U2af1, Splicing factor U2AF 35 kDa subunit in Mus musculus [Q9D883] (entries 1 to 195 of 390)

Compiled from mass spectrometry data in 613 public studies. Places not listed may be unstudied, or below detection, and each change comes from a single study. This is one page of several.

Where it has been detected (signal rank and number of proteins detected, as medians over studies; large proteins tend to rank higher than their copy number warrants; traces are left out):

- inhibitory forebrain neurons [no. 92 of 3800 (1 study)]
- J774A.1 cells [no. 160 of 5900 (1 study)]
- hepatoma cells [no. 220 of 8600 (1 study)]
- forebrain excitatory neurons [no. 220 of 4700 (1 study)]
- BMA3.1A7 cells [no. 260 of 5500 (1 study)]
- marginal zone B cells [no. 270 of 4900 (1 study)]
- splenic marginal zone B cells [no. 270 of 4900 (1 study)]
- neocortex [no. 280 of 5100 (1 study)]
- hematopoietic stem cells [no. 320 of 5100 (2 studies, 180 to 460)]
- MEF cells [no. 320 of 5100 (1 study)]
- preCFU-E bone marrow progenitors [no. 330 of 4400 (1 study)]
- pancreatic cancer cells [no. 450 of 7100 (1 study)]
- Hoxb8 progenitor cells [no. 400 of 4800 (1 study)]
- femur [no. 460 of 6200 (1 study)]
- IMG microglial cells [no. 520 of 7700 (2 studies, 500 to 550)]
- small cell lung cancer cells [no. 460 of 5700 (1 study)]
- preMegE bone marrow progenitors [no. 400 of 4200 (1 study)]
- mIMCD-3 cells [no. 440 of 5100 (2 studies, 190 to 690)]
- kidney medullary cells [no. 420 of 4200 (1 study)]
- C2C12 cells [no. 520 of 6100 (2 studies, 430 to 610)]
- E0771 cells [no. 520 of 6000 (1 study)]
- retinal progenitor cells [no. 460 of 4700 (1 study)]
- CD8+ T cells [no. 540 of 6500 (15 studies, middle half 340 to 650)]
- tenocytes [no. 540 of 6200 (1 study)]
- pluripotent stem cells [no. 570 of 7000 (1 study)]
- hematopoietic progenitor cells [no. 560 of 6600 (1 study)]
- immortalized bone marrow-derived macrophages [no. 480 of 4800 (4 studies, 190 to 2100)]
- mast cells [no. 560 of 6600 (1 study)]
- paw skin [no. 580 of 6900 (2 studies, 550 to 610)]
- thymus [no. 620 of 7800 (3 studies, 530 to 1500)]
- pancreatic epithelial cells [no. 520 of 5400 (1 study)]
- CD4+ T cells [no. 570 of 6600 (8 studies, middle half 360 to 690)]
- spleen T cells [no. 410 of 3300 (1 study)]
- pelvis [no. 560 of 6100 (1 study)]
- BV-2 cells [no. 550 of 6000 (5 studies, 290 to 1000)]
- forearm bone [no. 570 of 6400 (1 study)]
- leukemia stem cells [no. 560 of 6100 (2 studies, 430 to 680)]
- activated T cells [no. 340 of 2300 (1 study)]
- Hepa 1-6 cells [no. 570 of 6100 (2 studies, 340 to 800)]
- T cells [no. 520 of 5100 (4 studies, 380 to 670)]
- blood progenitor cells [no. 690 of 8300 (1 study)]
- MutuDC cells [no. 620 of 6400 (1 study)]
- spinal cord macrophages [no. 730 of 8400 (1 study)]
- cortical neurons [no. 590 of 5500 (7 studies, 350 to 2100)]
- anterior presomitic mesoderm [no. 700 of 7500 (1 study)]
- somites [no. 700 of 7500 (1 study)]
- LSK hematopoietic stem and progenitor cells [no. 320 of 1500 (1 study)]
- spinal cord stem cell cultures [no. 570 of 4900 (1 study)]
- head [no. 620 of 5800 (1 study)]
- AML12 cells [no. 620 of 5800 (2 studies, 480 to 770)]
- Neuro-2a cells [no. 590 of 5200 (4 studies, 550 to 990)]
- microglia [no. 640 of 6100 (8 studies, middle half 510 to 850)]
- posterior presomitic mesoderm [no. 720 of 7400 (1 study)]
- liver-recruited macrophages [no. 570 of 4600 (1 study)]
- primary neurons [no. 810 of 9200 (1 study)]
- gastruloids [no. 610 of 5000 (1 study)]
- embryonic stem cells [no. 610 of 4900 (24 studies, middle half 440 to 770)]
- muscle stem cells [no. 690 of 5900 (2 studies, 520 to 860)]
- γδT17 cells [no. 710 of 6100 (1 study)]
- activated B cells [no. 810 of 7800 (2 studies, 790 to 830)]
- intestinal epithelial cells [no. 800 of 7300 (1 study)]
- cytotoxic T cells [no. 770 of 6600 (5 studies, 650 to 1100)]
- ovary [no. 790 of 6900 (2 studies, 370 to 1200)]
- dorsal root ganglion [no. 920 of 8800 (2 studies, 870 to 970)]
- RAW264.7 cells [no. 700 of 5100 (4 studies, 180 to 1200)]
- induced regulatory T cells [no. 610 of 3800 (1 study)]
- activated splenocytes [no. 710 of 5000 (1 study)]
- activated CD4+ T cells [no. 680 of 4600 (2 studies, 600 to 760)]
- naive CD4+ T cells [no. 600 of 3500 (4 studies, 300 to 1300)]
- splenic CD4+ T cells [no. 420 of 1700 (1 study)]
- bone marrow stromal cells [no. 290 of 800 (1 study)]
- iKras PDAC cells [no. 730 of 5100 (1 study)]
- neural retina [no. 820 of 6200 (2 studies, 380 to 1300)]
- pancreatic cancer organoids [no. 740 of 5100 (1 study)]
- dentate gyrus granule cell layer [no. 640 of 3700 (1 study)]
- neural stem cells [no. 620 of 3600 (4 studies, 500 to 1400)]
- bEnd.3 cells [no. 770 of 5300 (2 studies, 510 to 1000)]
- neural progenitor cells [no. 510 of 2400 (3 studies, 340 to 880)]
- Paneth cells [no. 720 of 4600 (1 study)]
- Paneth cells (Mus musculus with Salmonella enterica) [no. 720 of 4600 (1 study)]
- intestinal organoids [no. 720 of 4600 (3 studies, 680 to 940)]
- embryonic fibroblasts [no. 770 of 5000 (25 studies, middle half 550 to 1100)]
- CLU177 cells [no. 720 of 4100 (1 study)]
- calvaria [no. 760 of 4600 (1 study)]
- lymph node T cells [no. 950 of 7000 (1 study)]
- naive CD8+ T cells [no. 780 of 4700 (2 studies, 770 to 790)]
- bone marrow [no. 760 of 4400 (4 studies, 600 to 1800)]
- MIN6 cells [no. 880 of 5600 (2 studies, 560 to 1200)]
- cerebellum [no. 890 of 5700 (8 studies, middle half 790 to 1100)]
- fetal liver HSPCs [no. 730 of 3800 (1 study)]
- Ba/F3 cells [no. 830 of 4900 (3 studies, 570 to 960)]
- granulosa cells [no. 680 of 3200 (1 study)]
- blastocyst [no. 800 of 4400 (3 studies, 210 to 1600)]
- kidney glomerulus [no. 1100 of 8800 (1 study)]
- spermatogonia [no. 940 of 5900 (2 studies, 930 to 940)]
- spleen [no. 1000 of 7000 (10 studies, middle half 500 to 1400)]
- intestine [no. 1100 of 7600 (3 studies, 780 to 2300)]
- hippocampal neurons [no. 1000 of 7300 (2 studies, 870 to 1200)]
- cancer-associated fibroblasts [no. 910 of 5500 (1 study)]
- retina [no. 820 of 4400 (13 studies, middle half 780 to 1000)]
- AML cells [no. 930 of 5600 (1 study)]
- lineage-negative bone marrow cells [no. 800 of 4000 (1 study)]
- brain endothelial cells [no. 830 of 4300 (4 studies, 450 to 1600)]
- nucleus pulposus [no. 820 of 4300 (1 study)]
- B cells [no. 980 of 6000 (3 studies, 300 to 2900)]
- cerebral microvessels [no. 610 of 2300 (1 study)]
- spermatocytes [no. 1100 of 7000 (1 study)]
- CGR8 cells [no. 1000 of 6000 (1 study)]
- rod photoreceptors [no. 430 of 1100 (1 study)]
- Hoxb8-FL cells [no. 670 of 2600 (1 study)]
- Hoxb8-derived neutrophils [no. 820 of 3900 (1 study)]
- bone marrow inflammatory monocytes [no. 1100 of 6700 (1 study)]
- pre-B cells [no. 730 of 3000 (2 studies, 640 to 810)]
- blood basophils [no. 820 of 3700 (1 study)]
- macrophages [no. 1000 of 5500 (2 studies)]
- tail tendon [no. 670 of 2300 (1 study)]
- NIH-3T3 cells [no. 980 of 5000 (6 studies, 540 to 2000)]
- gonadal white adipocytes [no. 1200 of 7600 (1 study)]
- lung tumor [no. 980 of 5000 (2 studies, 930 to 1000)]
- NCU10K cells [no. 840 of 3600 (1 study)]
- renal proximal tubule cells [no. 630 of 2000 (1 study)]
- Th2 cells [no. 1200 of 7200 (2 studies, 1100 to 1300)]
- Renca cells [no. 430 of 920 (1 study)]
- pancreas [no. 1200 of 7400 (2 studies, 850 to 1600)]
- jejunum [no. 1200 of 6700 (2 studies, 1100 to 1300)]
- cortical GFP-negative cells [no. 920 of 3900 (2 studies, 900 to 940)]
- Hoxb8-derived macrophages [no. 1100 of 5100 (2 studies, 780 to 1300)]
- CT26 cells [no. 680 of 2100 (1 study)]
- thoracic aorta [no. 1300 of 7900 (1 study)]
- fibroblasts [no. 1200 of 6400 (2 studies, 670 to 1700)]
- cultured microglia [no. 1200 of 7000 (1 study)]
- cardiac outflow tract [no. 1200 of 6200 (1 study)]
- T-cell blasts [no. 970 of 4100 (1 study)]
- colon (Mus musculus with Citrobacter rodentium) [no. 1000 of 4700 (1 study)]
- pancreatic islets [no. 1200 of 5900 (5 studies, 740 to 2000)]
- round spermatids [no. 1200 of 6100 (2 studies, 1100 to 1300)]
- N9 microglia [no. 1200 of 6300 (1 study)]
- spinal cord neural stem cells [no. 1100 of 5400 (1 study)]
- embryo [no. 1100 of 5400 (2 studies, 620 to 1700)]
- MPC3 cells [no. 790 of 2500 (1 study)]
- Pfa1 embryonic fibroblasts [no. 690 of 1900 (1 study)]
- dentate gyrus [no. 1100 of 4700 (1 study)]
- hepatocytes [no. 1100 of 5300 (4 studies, 990 to 3900)]
- bone marrow pro/pre-B cells [no. 1000 of 4200 (1 study)]
- mesangial cells [no. 940 of 3500 (1 study)]
- aorta [no. 1000 of 4200 (2 studies, 970 to 1100)]
- LLC cells [no. 1200 of 5500 (1 study)]
- astrocytes [no. 1300 of 6800 (2 studies, 1300 to 1400)]
- glomerular endothelial cells [no. 1000 of 4000 (1 study)]
- oocytes [no. 1100 of 4700 (2 studies, 240 to 2000)]
- C2C12 myoblasts [no. 680 of 1700 (1 study)]
- cortical thymic epithelial cells [no. 900 of 2900 (1 study)]
- cortical cultures [no. 860 of 2700 (2 studies, 310 to 1400)]
- back skin [no. 1000 of 3600 (1 study)]
- LM3 cells [no. 1300 of 5800 (1 study)]
- bone marrow monocytes [no. 1100 of 4100 (1 study)]
- Pfa1 cells [no. 1100 of 4100 (1 study)]
- embryonic cerebral cortex [no. 1400 of 6200 (2 studies, 320 to 2400)]
- C2C12 myotubes [no. 1100 of 3800 (3 studies, 660 to 1200)]
- forepaw [no. 1000 of 3500 (1 study)]
- Th17 cells [no. 1200 of 4600 (2 studies, 630 to 1800)]
- blood myeloid cells [no. 1400 of 6000 (1 study)]
- NSC-34 cells [no. 1400 of 6300 (1 study)]
- testis [no. 1600 of 7800 (4 studies, 860 to 1900)]
- colon [no. 1100 of 3900 (9 studies, middle half 960 to 1300)]
- bone marrow-derived macrophages [no. 1300 of 5100 (11 studies, middle half 920 to 2000)]
- mixed forebrain culture [no. 1100 of 3300 (1 study)]
- gastric epithelial cells [no. 1200 of 4400 (1 study)]
- monocytic MDSCs [no. 810 of 1900 (1 study)]
- hippocampal CA pyramidal cell layer [no. 1200 of 3800 (1 study)]
- calvarial osteoblasts [no. 1300 of 4800 (1 study)]
- liver endothelial cells [no. 1200 of 4100 (1 study)]
- bone marrow neutrophils [no. 1200 of 4000 (3 studies, 1100 to 2700)]
- podocytes [no. 1400 of 5500 (2 studies, 1000 to 1800)]
- cone photoreceptors [no. 650 of 1100 (1 study)]
- olfactory bulb [no. 1400 of 5200 (2 studies, 1300 to 1500)]
- primary hepatocytes [no. 1400 of 4900 (2 studies, 1100 to 1600)]
- cerebral cortex [no. 1500 of 6300 (11 studies, middle half 1300 to 2300)]
- spleen B cells [no. 1500 of 5900 (2 studies, 1400 to 1600)]
- cortical astrocytes [no. 1600 of 6500 (1 study)]
- circle of Willis [no. 1200 of 4000 (1 study)]
- immortalized macrophages [no. 1400 of 4900 (1 study)]
- small intestine epithelium [no. 1300 of 4200 (2 studies, 1100 to 1500)]
- muscle satellite cells [no. 1000 of 2700 (1 study)]
- glomerulus [no. 1400 of 5100 (4 studies, 630 to 2900)]
- Y1 cells [no. 1200 of 3400 (1 study)]
- bone marrow-derived dendritic cells [no. 1100 of 2900 (2 studies, 850 to 1400)]
- cortical cultures (Mus musculus with Human alphaherpesvirus 1) [no. 1300 of 4100 (1 study)]
- B16 cells [no. 1600 of 5600 (1 study)]
- skeletal muscle [no. 1600 of 5600 (4 studies, 920 to 3200)]
- stomach [no. 2000 of 7700 (3 studies, 1100 to 3300)]
- intestinal crypts [no. 1400 of 3800 (2 studies, 920 to 1800)]
- visceral adipose tissue [no. 1800 of 6300 (2 studies, 960 to 2700)]
- prostate [no. 1300 of 3100 (2 studies, 1200 to 1400)]
- pericytes [no. 1700 of 5000 (1 study)]